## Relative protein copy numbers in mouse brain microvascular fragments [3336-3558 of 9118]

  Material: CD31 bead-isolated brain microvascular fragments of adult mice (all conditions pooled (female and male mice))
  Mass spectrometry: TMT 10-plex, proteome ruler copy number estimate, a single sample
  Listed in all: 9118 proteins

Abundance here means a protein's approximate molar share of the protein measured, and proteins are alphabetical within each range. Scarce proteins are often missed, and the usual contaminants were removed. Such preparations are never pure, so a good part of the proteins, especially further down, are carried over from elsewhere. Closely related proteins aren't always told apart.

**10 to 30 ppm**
gene	protein id	protein name	usual location
Abhd10	Q6PE15	Palmitoyl-protein thioesterase ABHD10, mitochondrial	mitochondrion
Acsm2	ENSMUSP00000118174.3	acyl-CoA synthetase medium-chain family member 2	
Ada	P03958	Adenosine deaminase	cell membrane and cell junction
Adgrl4	Q923X1	Adhesion G protein-coupled receptor L4	cell membrane
Ago2	Q8CJG0	Protein argonaute-2	cytoplasm and p-body
Agps	ENSMUSP00000041967.8	alkylglycerone phosphate synthase	
Akap8l	ENSMUSP00000157684.2	A kinase (PRKA) anchor protein 8-like	
Akr1c13	Q8VC28	Aldo-keto reductase family 1 member C13	
Ampd2	Q9DBT5	AMP deaminase 2	
Ap3m1	Q9JKC8	AP-3 complex subunit mu-1	Golgi and cytoplasmic vesicle membrane
Arhgap26	ENSMUSP00000121197.3	Rho GTPase activating protein 26	
Arhgap29	Q8CGF1	Rho GTPase-activating protein 29	
Arnt	P53762	Aryl hydrocarbon receptor nuclear translocator	nucleus
Atp13a5	ENSMUSP00000121208.2	ATPase type 13A5	
Atp6ap2	Q9CYN9	Renin receptor	endoplasmic reticulum and lysosome
Babam1	Q3UI43	BRISC and BRCA1-A complex member 1	cytoplasm and nucleus
Bag3	Q9JLV1	BAG family molecular chaperone regulator 3	nucleus and cytoplasm
Baz1b	Q9Z277	Tyrosine-protein kinase BAZ1B	nucleus
Bnip2	ENSMUSP00000082513.7	BCL2/adenovirus E1B interacting protein 2	
Bnip2	O54940	BCL2/adenovirus E1B 19 kDa protein-interacting protein 2	cytoplasm and perinuclear region
Btd	ENSMUSP00000087608.7	biotinidase	
C1qc	Q02105	Complement C1q subcomponent subunit C	secreted and cell surface
Ca5b	Q9QZA0	Carbonic anhydrase 5B, mitochondrial	mitochondrion
Carm1	Q9WVG6	Histone-arginine methyltransferase CARM1	nucleus and cytoplasm
Cars2	ENSMUSP00000046453.6	cysteinyl-tRNA synthetase 2 (mitochondrial)(putative)	
Cav3	P51637	Caveolin-3	Golgi and cell membrane
Cherp	ENSMUSP00000148273.2	calcium homeostasis endoplasmic reticulum protein	
Ciapin1	Q8WTY4	Anamorsin	cytoplasm and nucleus
Ckap5	ENSMUSP00000046263.10	cytoskeleton associated protein 5	
Clasp2	ENSMUSP00000107469.3	CLIP associating protein 2	
Clcn7	O70496	H(+)/Cl(-) exchange transporter 7	lysosome
Cnot9	Q9JKY0	CCR4-NOT transcription complex subunit 9	nucleus and cytoplasm
Cog6	ENSMUSP00000048603.5	component of oligomeric golgi complex 6	
Colec12	Q8K4Q8	Collectin-12	membrane
Cops8	Q8VBV7	COP9 signalosome complex subunit 8	cytoplasm and nucleus
Cpne6	Q9Z140	Copine-6	cytoplasm and cell membrane
Cpox	P36552	Oxygen-dependent coproporphyrinogen-III oxidase, mitochondrial	mitochondrion
Creld1	Q91XD7	Protein disulfide isomerase Creld1	membrane
Cwc27	Q3TKY6	Spliceosome-associated protein CWC27 homolog	nucleus
Cyyr1	Q8VIH7	Cysteine and tyrosine-rich protein 1	membrane
Ddrgk1	Q80WW9	DDRGK domain-containing protein 1	endoplasmic reticulum
Ddx39a	Q8VDW0	ATP-dependent RNA helicase DDX39A	nucleus and cytoplasm
Desi2	ENSMUSP00000123860.2	desumoylating isopeptidase 2	
Dhcr7	O88455	7-dehydrocholesterol reductase	endoplasmic reticulum
Dnase2a	ENSMUSP00000105366.2	deoxyribonuclease II alpha	
Dpysl5	Q9EQF6	Dihydropyrimidinase-related protein 5	cytoplasm
Eef1e1	Q9D1M4	Eukaryotic translation elongation factor 1 epsilon-1	cytoplasm and nucleus
Eif1ad	Q3THJ3	Probable RNA-binding protein EIF1AD	nucleus
Eif2b2	Q99LD9	Translation initiation factor eIF2B subunit beta	cytoplasm and cytosol
Emb	P21995	Embigin	cell membrane and synapse
Eml4	ENSMUSP00000094528.5	echinoderm microtubule associated protein like 4	
Eri3	Q8C460	ERI1 exoribonuclease 3	
Exosc6	Q8BTW3	Exosome complex component MTR3	cytoplasm and nucleus
Fer	P70451	Tyrosine-protein kinase Fer	cytoplasm and cytoskeleton
Fga	E9PV24	Fibrinogen alpha chain	secreted
Fgf2	ENSMUSP00000103755.2	fibroblast growth factor 2	
Fkbp10	Q61576	Peptidyl-prolyl cis-trans isomerase FKBP10	endoplasmic reticulum
Frmd8	Q3UFK8	FERM domain-containing protein 8	cytoplasm and cytosol
Fxr2	ENSMUSP00000018909.4	FMR1 autosomal homolog 2	
Fxyd6	Q9D164	FXYD domain-containing ion transport regulator 6	cell membrane
Gabarap	Q9DCD6	Gamma-aminobutyric acid receptor-associated protein	cytoplasmic vesicle and autophagosome membrane
Gcfc2	Q8BKT3	Intron Large complex component GCFC2	nucleus and nucleoplasm
Gdap2	Q9DBL2	Ganglioside-induced differentiation-associated protein 2	
Golga4	Q91VW5	Golgin subfamily A member 4	cytoplasm and Golgi
Gpaa1	Q9WTK3	GPI-anchor transamidase component GPAA1	endoplasmic reticulum
Gpr107	Q8BUV8	Protein GPR107	cell membrane and Golgi
Gtf3c4	Q8BMQ2	General transcription factor 3C polypeptide 4	nucleus
Gucy1a2	ENSMUSP00000111398.2	guanylate cyclase 1, soluble, alpha 2	
Gyg1	Q9R062	Glycogenin-1	cytoplasm and nucleus
Hars2	Q99KK9	Histidine--tRNA ligase, mitochondrial	mitochondrion
Hax1	ENSMUSP00000143155.2	HCLS1 associated X-1	
Hebp1	ENSMUSP00000042232.8	heme binding protein 1	
Hectd1	ENSMUSP00000046766.9	HECT domain E3 ubiquitin protein ligase 1	
Hk1	ENSMUSP00000118601.2	hexokinase 1	
Hras	Q61411	GTPase HRas	cell membrane and Golgi
Hs2st1	Q8R3H7	Heparan sulfate 2-O-sulfotransferase 1	Golgi
Hspa14	Q99M31	Heat shock 70 kDa protein 14	cytoplasm and cytosol
Icoslg	Q9JHJ8	ICOS ligand	cell membrane
Ifit2	ENSMUSP00000099890.4	interferon-induced protein with tetratricopeptide repeats 2	
Inpp5b	Q8K337	Type II inositol 1,4,5-trisphosphate 5-phosphatase	cytoplasm and cytosol
Insr	P15208	Insulin receptor	cell membrane and recycling endosome membrane
Irag1	Q9WUX5	Inositol 1,4,5-triphosphate receptor associated 1	membrane and cytoplasm
Isy1	Q69ZQ2	Pre-mRNA-splicing factor ISY1 homolog	nucleus
Itgb4	A2A863	Integrin beta-4	cell membrane and cell junction
Itpk1	Q8BYN3	Inositol-tetrakisphosphate 1-kinase	
Itpr1	P11881	Inositol 1,4,5-trisphosphate-gated calcium channel ITPR1	endoplasmic reticulum and cytoplasmic vesicle
Kpna6	ENSMUSP00000003828.5	karyopherin (importin) alpha 6	
Lgi1	ENSMUSP00000143538.2	leucine-rich repeat LGI family, member 1	
Lztfl1	ENSMUSP00000150089.2	leucine zipper transcription factor-like 1	
Map4k2	Q61161	Mitogen-activated protein kinase kinase kinase kinase 2	cytoplasm and basolateral cell membrane
Mapkap1	Q8BKH7	Target of rapamycin complex 2 subunit MAPKAP1	cell membrane and endoplasmic reticulum
Mapkapk2	P49138	MAP kinase-activated protein kinase 2	cytoplasm and nucleus
Marchf5	Q3KNM2	E3 ubiquitin-protein ligase MARCHF5	mitochondrion and endoplasmic reticulum
Mblac2	Q8BL86	Acyl-coenzyme A thioesterase MBLAC2	endoplasmic reticulum and cell membrane
Mcur1	Q9CXD6	Mitochondrial calcium uniporter regulator 1	mitochondrion
Med18	Q9CZ82	Mediator of RNA polymerase II transcription subunit 18	nucleus
Mia3	ENSMUSP00000141268.4	MIA SH3 domain ER export factor 3	
Micu1	Q8VCX5	Calcium uptake protein 1, mitochondrial	mitochondrion
Mlkl	Q9D2Y4	Mixed lineage kinase domain-like protein	cytoplasm and cell membrane
Mmaa	Q8C7H1	Methylmalonic aciduria type A homolog, mitochondrial	mitochondrion and cytoplasm
Mospd1	Q8VEL0	Motile sperm domain-containing protein 1	endoplasmic reticulum and Golgi
Mospd2	ENSMUSP00000004715.2	motile sperm domain containing 2	
Mprip	ENSMUSP00000071081.9	myosin phosphatase Rho interacting protein	
Mrpl15	Q9CPR5	Large ribosomal subunit protein uL15m	mitochondrion
Mrpl2	ENSMUSP00000109057.2	mitochondrial ribosomal protein L2	
Mrpl21	Q9D1N9	Large ribosomal subunit protein bL21m	mitochondrion
Mrpl22	Q8BU88	Large ribosomal subunit protein uL22m	mitochondrion
Mrpl39	Q9JKF7	Large ribosomal subunit protein mL39	mitochondrion
Mrpl40	ENSMUSP00000113065.2	mitochondrial ribosomal protein L40	
Mrps16	Q9CPX7	Small ribosomal subunit protein bS16m	mitochondrion
Mrps33	Q9D2R8	Small ribosomal subunit protein mS33	mitochondrion
Mrps9	Q9D7N3	Small ribosomal subunit protein uS9m	mitochondrion
Mtfmt	Q9D799	Methionyl-tRNA formyltransferase, mitochondrial	mitochondrion
Mtrex	Q9CZU3	Exosome RNA helicase MTR4	nucleus and nucleoplasm
Myl10	ENSMUSP00000142570.2	myosin, light chain 10, regulatory	
Myl4	ENSMUSP00000114345.2	myosin, light polypeptide 4	
Myo1c	Q9WTI7	Unconventional myosin-Ic	cytoplasm and nucleus
Ncf2	O70145	Neutrophil cytosol factor 2	cytoplasm
Ndufaf3	Q9JKL4	NADH dehydrogenase [ubiquinone] 1 alpha subcomplex assembly factor 3	nucleus and mitochondrion
Nedd4l	ENSMUSP00000157586.2	neural precursor cell expressed, developmentally down-regulated gene 4-like	
Nek9	Q8K1R7	Serine/threonine-protein kinase Nek9	cytoplasm and nucleus
Nf1	Q04690	Neurofibromin	nucleus and nucleolus
Nfu1	Q9QZ23	NFU1 iron-sulfur cluster scaffold homolog, mitochondrial	mitochondrion and cytoplasm
Nlrx1	Q3TL44	NLR family member X1	mitochondrion
Npc2	Q9Z0J0	NPC intracellular cholesterol transporter 2	secreted and endoplasmic reticulum
Npr1	P18293	Atrial natriuretic peptide receptor 1	membrane
Nrn1	ENSMUSP00000153173.2	neuritin 1	
Nt5dc1	Q8C5P5	5'-nucleotidase domain-containing protein 1	
Ntm	ENSMUSP00000110891.2	neurotrimin	
Nudcd1	Q6PIP5	NudC domain-containing protein 1	cytoplasm and nucleus
Nudt10	ENSMUSP00000100071.4	nudix hydrolase 10	
Nup107	Q8BH74	Nuclear pore complex protein Nup107	nucleus and nuclear pore complex
Nup133	Q8R0G9	Nuclear pore complex protein Nup133	nucleus and nuclear pore complex
Nup214	Q80U93	Nuclear pore complex protein Nup214	nucleus and nuclear pore complex
Nup54	Q8BTS4	Nuclear pore complex protein Nup54	nucleus and nuclear pore complex
Nup85	Q8R480	Nuclear pore complex protein Nup85	nucleus and nuclear pore complex
Nup88	Q8CEC0	Nuclear pore complex protein Nup88	nucleus and nuclear pore complex
Odr4	Q4PJX1	Protein odr-4 homolog	membrane
Ogt	Q8CGY8	UDP-N-acetylglucosamine--peptide N-acetylglucosaminyltransferase 110 kDa subunit	cytoplasm and nucleus
Oplah	Q8K010	5-oxoprolinase	cytoplasm and cytosol
Osbpl11	ENSMUSP00000155970.2	oxysterol binding protein-like 11	
P4ha2	ENSMUSP00000019050.6	procollagen-proline, 2-oxoglutarate 4-dioxygenase (proline 4-hydroxylase), alpha II polypeptide	
Padi2	Q08642	Protein-arginine deiminase type-2	cytoplasm
Papss2	ENSMUSP00000157455.2	3'-phosphoadenosine 5'-phosphosulfate synthase 2	
Parp14	Q2EMV9	Protein mono-ADP-ribosyltransferase PARP14	nucleus and cytoplasm
Parvg	Q9ERD8	Gamma-parvin	cell junction and focal adhesion
Pfas	Q5SUR0	Phosphoribosylformylglycinamidine synthase	cytoplasm
Phka1	ENSMUSP00000114066.2	phosphorylase kinase alpha 1	
Phyhipl	Q8BGT8	Phytanoyl-CoA hydroxylase-interacting protein-like	
Pla2g15	Q8VEB4	Lysosomal phospholipase A and acyltransferase	secreted and lysosome
Pofut2	Q8VHI3	GDP-fucose protein O-fucosyltransferase 2	endoplasmic reticulum and Golgi
Polr2m	ENSMUSP00000156800.2	polymerase (RNA) II (DNA directed) polypeptide M	
Pphln1	ENSMUSP00000104879.4	periphilin 1	
Ppil4	Q9CXG3	Peptidyl-prolyl cis-trans isomerase-like 4	nucleus
Ppm1l	Q8BHN0	Protein phosphatase 1L	membrane
Prxl2b	Q9DB60	Prostamide/prostaglandin F synthase	cytoplasm and cytosol
Ptpn12	P35831	Tyrosine-protein phosphatase non-receptor type 12	cytoplasm and cell junction
Pum3	Q8BKS9	Pumilio homolog 3	nucleus and nucleolus
Rab11fip1	ENSMUSP00000058042.7	RAB11 family interacting protein 1 (class I)	
Rab33b	O35963	Ras-related protein Rab-33B	Golgi and preautophagosomal structure membrane
Rabgap1	A2AWA9	Rab GTPase-activating protein 1	cytoplasm and cytosol
Rasal2	ENSMUSP00000114964.2	RAS protein activator like 2	
Rftn2	Q8CHX7	Raftlin-2	cell membrane
Rhbdd1	Q8BHC7	Rhomboid-related protein 4	endoplasmic reticulum and mitochondrion
Rraga	Q80X95	Ras-related GTP-binding protein A	cytoplasm and nucleus
Rtf2	Q99K95	Replication termination factor 2	chromosome
Sat2	Q6P8J2	Thialysine N-epsilon-acetyltransferase	cytoplasm
Set	Q9EQU5	Protein SET	cytoplasm and cytosol
Shoc2	O88520	Leucine-rich repeat protein SHOC-2	cytoplasm and nucleus
Sipa1l1	Q8C0T5	Signal-induced proliferation-associated 1-like protein 1	cytoplasm and cytoskeleton
Sirt5	Q8K2C6	NAD-dependent protein deacylase sirtuin-5, mitochondrial	mitochondrion and cytoplasm
Slc12a9	Q99MR3	Solute carrier family 12 member 9	cell membrane and lysosome
Slc20a2	Q80UP8	Sodium-dependent phosphate transporter 2	cell membrane and apical cell membrane
Slc30a9	Q5IRJ6	Proton-coupled zinc antiporter SLC30A9, mitochondrial	mitochondrion and nucleus
Slc5a6	Q5U4D8	Sodium-dependent multivitamin transporter	cell membrane and apical cell membrane
Slc7a8	Q9QXW9	Large neutral amino acids transporter small subunit 2	cell membrane and basolateral cell membrane
Slc8a2	Q8K596	Sodium/calcium exchanger 2	cell membrane and basolateral cell membrane
Smad4	P97471	Mothers against decapentaplegic homolog 4	cytoplasm and nucleus
Smarca2	ENSMUSP00000135784.2	SWI/SNF related, matrix associated, actin dependent regulator of chromatin, subfamily a, member 2	
Sncb	Q91ZZ3	Beta-synuclein	cytoplasm
Snrnp27	Q8K194	U4/U6.U5 small nuclear ribonucleoprotein 27 kDa protein	nucleus
Spart	Q8R1X6	Spartin	cytoplasm and midbody
Spg21	Q9CQC8	Maspardin	cytoplasm
Spg7	ENSMUSP00000120361.2	SPG7, paraplegin matrix AAA peptidase subunit	
Sptbn2	ENSMUSP00000008991.7	spectrin beta, non-erythrocytic 2	
Src	P05480	Proto-oncogene tyrosine-protein kinase Src	cell membrane and mitochondrion
Srrm1	ENSMUSP00000101487.2	serine/arginine repetitive matrix 1	
St6galnac2	P70277	Alpha-N-acetylgalactosaminide alpha-2,6-sialyltransferase 2	Golgi
Stk3	ENSMUSP00000154154.2	serine/threonine kinase 3	
Suds3	Q8BR65	Sin3 histone deacetylase corepressor complex component SDS3	nucleus
Tacc1	ENSMUSP00000081043.5	transforming, acidic coiled-coil containing protein 1	
Taco1	Q8K0Z7	Translational activator of cytochrome c oxidase 1	mitochondrion
Tbpl1	P62340	TATA box-binding protein-like 1	cytoplasm and nucleus
Tdrd7	Q8K1H1	Tudor domain-containing protein 7	cytoplasm
Tfeb	Q9R210	Transcription factor EB	nucleus and cytoplasm
Thoc5	ENSMUSP00000045580.2	THO complex 5	
Tie1	Q06806	Tyrosine-protein kinase receptor Tie-1	cell membrane
Tigar	Q8BZA9	Fructose-2,6-bisphosphatase TIGAR	cytoplasm and nucleus
Tma16	Q9CR02	Translation machinery-associated protein 16	nucleus
Tmbim1	ENSMUSP00000115444.2	transmembrane BAX inhibitor motif containing 1	
Tmem115	Q9WUH1	Transmembrane protein 115	Golgi
Tmem87a	ENSMUSP00000087496.6	transmembrane protein 87A	
Tnfaip8	ENSMUSP00000119041.3	tumor necrosis factor, alpha-induced protein 8	
Tor3a	Q9ER38	Torsin-3A	cytoplasm and endoplasmic reticulum
Tpp1	O89023	Tripeptidyl-peptidase 1	lysosome and melanosome
Trim21	ENSMUSP00000033264.5	tripartite motif-containing 21	
Trmt1	ENSMUSP00000135510.2	tRNA methyltransferase 1	
Tspo	P50637	Translocator protein	mitochondrion and membrane
Ttc1	ENSMUSP00000104901.2	tetratricopeptide repeat domain 1	
Ube3a	O08759	Ubiquitin-protein ligase E3A	cytoplasm and nucleus
Ubfd1	Q78JW9	Ubiquitin domain-containing protein UBFD1	
Ushbp1	Q8R370	Harmonin-binding protein USHBP1	
Vps11	Q91W86	Vacuolar protein sorting-associated protein 11 homolog	late endosome membrane and lysosome
Vps41	Q5KU39	Vacuolar protein sorting-associated protein 41 homolog	endosome membrane and late endosome membrane
Wasf3	ENSMUSP00000158806.2	WASP family, member 3	
Wdr44	Q6NVE8	WD repeat-containing protein 44	cytoplasm and cytosol
Xab2	Q9DCD2	Pre-mRNA-splicing factor SYF1	nucleus
Yipf6	ENSMUSP00000117981.2	Yip1 domain family, member 6	
Zc3hav1	ENSMUSP00000110550.2	zinc finger CCCH type, antiviral 1	
Zdhhc20	Q5Y5T1	Palmitoyltransferase ZDHHC20	Golgi and cell membrane
Zfp869	ENSMUSP00000079780.7	zinc finger protein 869	
Zkscan1	Q8BGS3	Zinc finger protein with KRAB and SCAN domains 1	nucleus
Zmynd11	ENSMUSP00000059767.9	zinc finger, MYND domain containing 11	